Title: Canis lupus ST14 (ST14 transmembrane serine protease matriptase) [J9P9X5]

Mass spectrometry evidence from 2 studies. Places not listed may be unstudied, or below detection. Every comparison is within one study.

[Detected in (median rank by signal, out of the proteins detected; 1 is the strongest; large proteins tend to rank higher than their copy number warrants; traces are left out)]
cerebrospinal fluid: rank 370 of 1000 (1 study)

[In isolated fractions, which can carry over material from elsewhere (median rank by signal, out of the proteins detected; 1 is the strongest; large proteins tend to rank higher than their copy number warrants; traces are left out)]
cerebrospinal fluid, depleted of abundant proteins: rank 320 of 1100 (1 study)

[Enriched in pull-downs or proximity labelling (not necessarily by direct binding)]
anti-GFP pull-downs from MDCK-C7 cells expressing tagged human claudins or GFP | claudin 9 pull-down vs GFP alone | 3.9-fold (n=4)

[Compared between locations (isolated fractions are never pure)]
pooled cerebrospinal fluid from dogs | SEC fraction 3 (EV-enriched) vs intact CSF | 3-fold lower (n=3)